Nemp2 Nuclear envelope integral membrane protein 2, Mus musculus

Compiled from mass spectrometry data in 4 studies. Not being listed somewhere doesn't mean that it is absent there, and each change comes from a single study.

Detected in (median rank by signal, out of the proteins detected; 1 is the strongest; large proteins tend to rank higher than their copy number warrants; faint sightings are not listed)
- naive CD4+ T cells — no. 2700 of 4500 (1 study)
- microglia — no. 3500 of 7000 (1 study)
- activated CD4+ T cells — no. 3300 of 4800 (1 study)

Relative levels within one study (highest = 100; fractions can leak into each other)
- microglia 100, cultured microglia 9

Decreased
- activated vs naive — primary B cells from mouse lymph nodes — 4.2-fold (n=3)
- anti-CD40 (40 h) vs naive — B cells purified from lymph nodes of adult C57BL/6 mice — quantified only in naive (n=3)
- anti-IgM (40 h) vs naive — B cells purified from lymph nodes of adult C57BL/6 mice — quantified only in naive (n=3)
- anti-IgM + anti-CD40 (40 h) vs naive — B cells purified from lymph nodes of adult C57BL/6 mice — quantified only in naive (n=3)
- anti-IgM + anti-CD40 + IL-4 (40 h) vs naive — B cells purified from lymph nodes of adult C57BL/6 mice — quantified only in naive (n=3)
- anti-IgM + IL-4 (40 h) vs naive — B cells purified from lymph nodes of adult C57BL/6 mice — quantified only in naive (n=3)
- CD3/CD28 stimulation for 48 h vs not stimulated, Foxk1 knockout — CD8+ T cells from wild-type mice — 4.1-fold (n=4)